Title: B2R4F3 cDNA, FLJ92068, highly similar to Homo sapiens Rho GDP dissociation inhibitor (GDI) beta (ARHGDIB),mRNA, Homo sapiens

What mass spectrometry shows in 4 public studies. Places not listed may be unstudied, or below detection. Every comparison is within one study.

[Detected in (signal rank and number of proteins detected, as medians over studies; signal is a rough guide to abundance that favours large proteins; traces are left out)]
* kidney perfusate	rank 200 of 310 (1 study)
* mitral valve	rank 540 of 780 (1 study)
* liver microtissues	rank 730 of 1300 (1 study)

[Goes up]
* interferon gamma (M1 polarisation) vs M-CSF-only control [surface proteins of human monocyte-derived macrophages differentiated in culture from CD14+ blood monocytes]: 2-fold (n=2)